Os01g0127600 – Os01g0127600 protein, Oryza sativa [A0A0P0UY71]

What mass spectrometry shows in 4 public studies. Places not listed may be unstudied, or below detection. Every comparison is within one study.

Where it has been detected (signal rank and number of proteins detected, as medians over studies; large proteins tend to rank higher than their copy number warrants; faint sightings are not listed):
• leaf [rank 1400 of 6800 (2 studies, 160 to 2700)]
• seed [rank 1600 of 6000 (1 study)]

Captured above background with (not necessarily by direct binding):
• pull-down from GPX1-overexpressing line vs wild type, in pull-downs from native extracts of 2-week-old rice seedlings: 3.5-fold (n=3)

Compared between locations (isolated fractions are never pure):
• seed vs leaf, in Oryza sativa: quantified only in seed (n=3)